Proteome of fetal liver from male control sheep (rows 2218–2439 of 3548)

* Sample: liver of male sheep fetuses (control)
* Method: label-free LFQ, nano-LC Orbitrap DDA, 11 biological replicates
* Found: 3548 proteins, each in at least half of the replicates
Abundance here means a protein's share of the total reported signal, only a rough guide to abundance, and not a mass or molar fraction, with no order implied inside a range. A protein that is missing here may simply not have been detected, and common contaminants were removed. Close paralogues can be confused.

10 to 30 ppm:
* ABLIM3 – Actin binding LIM protein family member 3 from Equus caballus
* ACAA1 – Acetyl-CoA acyltransferase 1 from Sus scrofa
* ACACA – Acetyl-CoA carboxylase 1 from Ovis aries
* ACMSD – Aminocarboxymuconate semialdehyde decarboxylase from Ovis aries
* ACSM5 – Acyl-CoA synthetase medium chain family member 5 from Ovis aries
* ACTR1B – Beta-centractin from Bos taurus
* ADH6 – Alcohol dehydrogenase 6 (class V) from Ovis aries
* adk – Adenylate kinase from Corynebacterium ulcerans
* AIP – Peptidylprolyl isomerase from Bos taurus
* ALDH16A1 – Aldehyde dehydrogenase 16 family member A1 from Sus scrofa
* ALDOC – Fructose-bisphosphate aldolase from Bos taurus
* AOC1 – Amine oxidase from Equus caballus
* AP3B1 – AP-3 complex subunit beta from Ovis aries
* APIP – Methylthioribulose-1-phosphate dehydratase from Ovis aries
* AQR – Aquarius intron-binding spliceosomal factor from Equus caballus
* ARFGAP1 – ADP ribosylation factor GTPase activating protein 1 from Bos taurus
* ARHGEF1 – Rho guanine nucleotide exchange factor 1 from Ovis aries
* ARMT1 – Acidic residue methyltransferase 1 from Ovis aries
* ATP5C1 – ATP synthase subunit gamma from Sus scrofa
* ATPAF2 – ATP synthase mitochondrial F1 complex assembly factor 2 from Equus caballus
* Bac11 – Bactinecin 11 from Ovis aries
* BAG2 – BAG family molecular chaperone regulator 2 from Bos taurus
* BCCIP – BRCA2 and CDKN1A-interacting protein from Ovis aries
* BCO1 – Uncharacterized protein from Ovis aries
* BUD31 – Protein BUD31 homolog from Bos taurus
* C9 – Complement C9 from Ovis aries
* CAD – Uncharacterized protein from Bos taurus
* CADM1 – Cell adhesion molecule 1 from Sus scrofa
* CAVIN1 – Caveolae associated protein 1 from Bos taurus
* CD2AP – CD2 associated protein from Bos taurus
* CD59 – CD59 glycoprotein from Ovis aries
* CDH22 – Cadherin 22 from Bos taurus
* CDKN1C – Cyclin-dependent kinase inhibitor 1C from Sus scrofa
* CEP192 – Uncharacterized protein from Ovis aries
* CHMP5 – Charged multivesicular body protein 5-like protein from Bos taurus
* CLUH – Clustered mitochondria protein homolog from Ovis aries
* CNP – 2,3-cyclic-nucleotide 3-phosphodiesterase from Sus scrofa
* COG4 – Conserved oligomeric Golgi complex subunit 4 from Bos taurus
* COL12A1 – Collagen type XII alpha 1 chain from Ovis aries
* COL14A1 – Collagen type XIV alpha 1 chain from Sus scrofa
* COL6A2 – Collagen type VI alpha 2 chain from Ovis aries
* COMMD9 – COMM domain-containing protein 9 from Bos taurus
* COX7A2 – Cytochrome c oxidase subunit 7A2, mitochondrial from Bos taurus
* CPM – Carboxypeptidase M from Sus scrofa
* CPNE3 – Copine 3 from Ovis aries
* CRELD2 – Cysteine rich with EGF like domains 2 from Ovis aries
* CRLF3 – Cytokine receptor like factor 3 from Equus caballus
* CRYAB – Alpha-crystallin B chain from Ovis aries
* CSRP1 – Cysteine and glycine rich protein 1 from Ovis aries
* CTNNBL1 – Beta-catenin-like protein 1 from Bos taurus
* CTPS1 – CTP synthase from Ovis aries
* CUL1 – Cullin 1 from Equus caballus
* CYP20A1 – Uncharacterized protein from Sus scrofa
* CYP2A6 – Uncharacterized protein from Ovis aries
* CYP2C19 – Cytochrome P450 2C19 from Ovis aries
* CYP8B1 – Cytochrome P450 family 8 subfamily B member 1 from Ovis aries
* DAD1 – Dolichyl-diphosphooligosaccharide--protein glycosyltransferase subunit DAD1 from Sus scrofa
* DCPS – Decapping enzyme, scavenger from Equus caballus
* DDI2 – DNA damage inducible 1 homolog 2 from Ovis aries
* DDX21 – Uncharacterized protein from Bos taurus
* DHODH – Dihydroorotate dehydrogenase (quinone), mitochondrial from Bos taurus
* DLEC1 – Deleted in lung and esophageal cancer 1 from Bos taurus
* DLG3 – Discs large MAGUK scaffold protein 3 from Sus scrofa
* DRG1 – Developmentally-regulated GTP-binding protein 1 from Bos taurus
* DSP – Desmoplakin from Ovis aries
* DUSP9 – Dual specificity protein phosphatase from Ovis aries
* EHD2 – EH-domain containing 2 from Bos taurus
* ELP2 – Elongator acetyltransferase complex subunit 2 from Ovis aries
* EPB41L4B – Erythrocyte membrane protein band 4.1 like 4B from Bos taurus
* EPS15 – Epidermal growth factor receptor pathway substrate 15 from Ovis aries
* ERLEC1 – Endoplasmic reticulum lectin 1 from Equus caballus
* EXOC1 – Exocyst complex component 1 from Bos taurus
* FAAH – Fatty acid amide hydrolase from Ovis aries
* FAM208B – Family with sequence similarity 208 member B from Ovis aries
* FBLN1 – Fibulin-1 from Ovis aries
* FBXO21 – F-box protein 21 from Ovis aries
* FDX1 – Adrenodoxin from Ovis aries
* FHIT – Bis(5'-adenosyl)-triphosphatase from Bos taurus
* FKBP4 – Peptidyl-prolyl cis-trans isomerase FKBP4 from Bos taurus
* FKBP5 – Peptidylprolyl isomerase from Sus scrofa
* FLJ10803 – Cytochrome c oxidase assembly factor 1 homolog from Bos taurus
* FMO5 – Flavin-containing monooxygenase from Ovis aries
* FN3KRP – Fructosamine 3 kinase related protein from Ovis aries
* FNDC3A – Fibronectin type III domain containing 3A from Bos taurus
* FNTA – Protein farnesyltransferase/geranylgeranyltransferase type-1 subunit alpha from Bos taurus
* FRMPD3 – FERM and PDZ domain containing 3 from Sus scrofa
* FZD4 – Frizzled class receptor 4 from Ovis aries
* G3BP2 – G3BP stress granule assembly factor 2 from Ovis aries
* GBA3 – Glucosylceramidase beta 3 (gene/pseudogene) from Ovis aries
* GMPPA – GDP-mannose pyrophosphorylase A from Ovis aries
* GNAI3 – G protein subunit alpha i3 from Bos taurus
* GNAQ – Guanine nucleotide-binding protein G(q) subunit alpha from Sus scrofa
* GNG12 – Guanine nucleotide-binding protein G(I)/G(S)/G(O) subunit gamma-12 from Bos taurus
* GNS – N-acetylglucosamine-6-sulfatase from Capra hircus
* GPHN – Uncharacterized protein from Sus scrofa
* GSK3B – Glycogen synthase kinase 3 beta from Capra hircus
* HBS1L – Uncharacterized protein from Bos taurus
* HCFC1 – Host cell factor C1 from Bos taurus
* HSD17B6 – Hydroxysteroid 17-beta dehydrogenase 6 from Ovis aries
* HSD17B8 – Hydroxysteroid 17-beta dehydrogenase 8 from Ovis aries
* IQGAP2 – IQ motif containing GTPase activating protein 2 from Equus caballus
* K9K4D6 – Peptidyl-prolyl cis-trans isomerase from Equus caballus
* KDELR3 – ER lumen protein-retaining receptor from Bos taurus
* KPNA1 – Importin subunit alpha-5 from Bos taurus
* KTN1 – Kinectin 1 from Ovis aries
* LAMP2 – Lysosomal-associated membrane protein 2 from Bos taurus
* LGALS3 – Galectin from Ovis aries
* LGSN – Lengsin, lens protein with glutamine synthetase domain from Sus scrofa
* LIMS1 – LIM and senescent cell antigen-like-containing domain protein from Sus scrofa
* LOC100064020 – Cytochrome P450 family 4 subfamily A member 11 from Equus caballus
* LOC100513346 – Coronin from Sus scrofa
* LOC101113831 – Uncharacterized protein from Ovis aries
* LOC101115345 – Uncharacterized protein from Ovis aries
* LOC101118447 – UDP-glucuronosyltransferase from Ovis aries
* LOC101122262 – Uncharacterized protein from Ovis aries
* LOC101122400 – Uncharacterized protein from Ovis aries
* LOC513482 – LOC513482 protein from Bos taurus
* LONP2 – Lon protease homolog 2, peroxisomal from Ovis aries
* LRPAP1 – LDL receptor related protein associated protein 1 from Ovis aries
* LRPAP1 – Low density lipoprotein receptor-related protein associated protein 1 from Bos taurus
* LRRFIP2 – LRR binding FLII interacting protein 2 from Ovis aries
* LRRK1 – Uncharacterized protein from Bos taurus
* LSM7 – LSM7 homolog, U6 small nuclear RNA and mRNA degradation associated from Sus scrofa
* LYVE1 – Lymphatic vessel endothelial hyaluronic acid receptor 1 from Bos taurus
* MAP2K1 – Mitogen-activated protein kinase kinase 1 from Sus scrofa
* MAP2K2 – Uncharacterized protein from Bos taurus
* MCM7 – DNA replication licensing factor MCM7 from Bos taurus
* MEMO1 – Mediator of cell motility 1 from Equus caballus
* METAP2 – Methionine aminopeptidase 2 from Bos taurus
* MGAT1 – N-acetylglucosaminyltransferase I from Sus scrofa
* MGC160092 – MGC160092 protein from Bos taurus
* MGLL – Monoglyceride lipase from Ovis aries
* MGST3 – Microsomal glutathione S-transferase 3 from Equus caballus
* MMAB – Methylmalonic aciduria (cobalamin deficiency) cblB type from Ovis aries
* MMS19 – MMS19 homolog, cytosolic iron-sulfur assembly component from Ovis aries
* MRPL49 – Mitochondrial ribosomal protein L49 from Bos taurus
* MRPS22 – Mitochondrial ribosomal protein S22 from Ovis aries
* MSH6 – MutS homolog 6 from Bos taurus
* MT-ATP8 – ATP synthase F(0) complex subunit 8 from Ovis aries
* MTX1 – Metaxin-1 from Bos taurus
* NAPG – NSF attachment protein gamma from Ovis aries
* NBEA – Neurobeachin from Ovis aries
* NCAPH – Condensin complex subunit 2 from Ovis aries
* NDUFB10 – NADH:ubiquinone oxidoreductase subunit B10 from Ovis aries
* NENF – Neudesin from Equus caballus
* NID2 – Nidogen 2 from Ovis aries
* NUDT5 – Nudix hydrolase 5 from Ovis aries
* OGDH – 2-oxoglutarate dehydrogenase, mitochondrial from Sus scrofa
* OXCT1 – Succinyl-CoA:3-ketoacid-coenzyme A transferase from Bos taurus
* PALM3 – Paralemmin 3 from Ovis aries
* PARVA – Parvin alpha from Sus scrofa
* PBXIP1 – PBX homeobox interacting protein 1 from Ovis aries
* PCBD2 – Pterin-4 alpha-carbinolamine dehydratase 2 from Equus caballus
* PDCD6IP – Programmed cell death 6 interacting protein from Equus caballus
* PDCD6IP – Programmed cell death 6 interacting protein from Bos taurus
* PDHX – Pyruvate dehydrogenase protein X component from Bos taurus
* PDLIM3 – PDZ and LIM domain protein 3 from Bos taurus
* PEX14 – Peroxisomal biogenesis factor 14 from Sus scrofa
* PEX19 – Peroxisomal biogenesis factor 19 from Ovis aries
* PFKL – ATP-dependent 6-phosphofructokinase, liver type from Bos taurus
* PFKP – 6-phosphofructokinase from Ovis aries
* PITPNA – Phosphatidylinositol transfer protein alpha isoform from Bos taurus
* PLBD2 – Putative phospholipase B-like 2 from Bos taurus
* PLXNB2 – Plexin B2 from Bos taurus
* PNPO – Pyridoxamine 5-phosphate oxidase from Sus scrofa
* POLR2B – DNA-directed RNA polymerase II subunit RPB2 from Bos taurus
* PPAT – Amidophosphoribosyltransferase from Bos taurus
* PPM1A – Protein phosphatase, Mg2+/Mn2+ dependent 1A from Sus scrofa
* PPOX – Protoporphyrinogen oxidase from Equus caballus
* PPOX – Protoporphyrinogen oxidase from Bos taurus
* PPP1CC – Serine/threonine-protein phosphatase PP1-gamma catalytic subunit from Bos taurus
* PPP4R3A – Protein phosphatase 4 regulatory subunit 3A from Equus caballus
* PRKAA1 – Non-specific serine/threonine protein kinase from Sus scrofa
* PRRC2C – Proline rich coiled-coil 2C from Ovis aries
* PSMD5 – 26S proteasome non-ATPase regulatory subunit 5 from Bos taurus
* PSMG2 – Proteasome assembly chaperone 2 from Bos taurus
* PSMG3 – Proteasome assembly chaperone 3 from Ovis aries
* PTGES3L-AARSD1 – PTGES3L-AARSD1 readthrough from Ovis aries
* PTRH2 – Peptidyl-tRNA hydrolase 2, mitochondrial from Bos taurus
* PXN – Paxillin from Ovis aries
* RALB – RAS like proto-oncogene B from Bos taurus
* RCN2 – Reticulocalbin 2 from Bos taurus
* RER1 – Protein RER1 from Bos taurus
* RNH1 – Ribonuclease inhibitor from Sus scrofa
* RPA2 – Replication protein A2 from Ovis aries
* SAMHD1 – Uncharacterized protein from Sus scrofa
* SCRN3 – Secernin 3 from Ovis aries
* SLC22A7 – Solute carrier family 22 member 7 from Ovis aries
* SMARCA5 – SWI/SNF related, matrix associated, actin dependent regulator of chromatin, subfamily a, member 5 from Equus caballus
* SMNDC1 – Survival of motor neuron-related-splicing factor 30 from Bos taurus
* SNX6 – Uncharacterized protein from Sus scrofa
* SSBP1 – Single stranded DNA binding protein 1 from Ovis aries
* ST3GAL6 – Type 2 lactosamine alpha-2,3-sialyltransferase from Bos taurus
* SULT2A1 – Sulfotransferase from Ovis aries
* TAOK3 – TAO kinase 3 from Ovis aries
* THNSL1 – Threonine synthase like 1 from Ovis aries
* THOC5 – THO complex subunit 5 homolog from Bos taurus
* THRAP3 – Thyroid hormone receptor associated protein 3 from Ovis aries
* TJP2 – Uncharacterized protein from Bos taurus
* TK1 – Thymidine kinase from Ovis aries
* TM9SF4 – Transmembrane 9 superfamily member 4 from Bos taurus
* TMED4 – Transmembrane p24 trafficking protein 4 from Sus scrofa
* TMX1 – Thioredoxin-related transmembrane protein 1 from Bos taurus
* TOR1AIP1 – Torsin 1A interacting protein 1 from Ovis aries
* TPP2 – Tripeptidyl-peptidase 2 from Bos taurus
* TSG101 – Tumor susceptibility 101 from Bos taurus
* TWF2 – Uncharacterized protein from Equus caballus
* UBE2V2 – Ubiquitin-conjugating enzyme E2 variant 2 from Bos taurus
* UGT1A1 – UDP-glucuronosyltransferase from Ovis aries
* UGT1A6 – UDP-glucuronosyltransferase from Equus caballus
* UGT2A3 – UDP glucuronosyltransferase family 2 member A3 from Ovis aries
* UQCRQ – Ubiquinol-cytochrome c reductase complex III subunit VII from Ovis aries
* VPS11 – VPS11, CORVET/HOPS core subunit from Ovis aries
* W5P1Y2 – Uncharacterized protein from Ovis aries
* W5PHZ3 – UDP-glucuronosyltransferase from Ovis aries
* W5PRW2 – Homeobox protein engrailed-like from Ovis aries
* W5QB71 – N-acetylglucosamine-6-phosphate deacetylase from Ovis aries
* W5QH24 – Uncharacterized protein from Ovis aries
* WASHC5 – WASH complex subunit 5 from Equus caballus
* XRCC5 – X-ray repair cross complementing 5 from Ovis aries
* XYLB – Xylulose kinase from Bos taurus
* ZER1 – Uncharacterized protein from Sus scrofa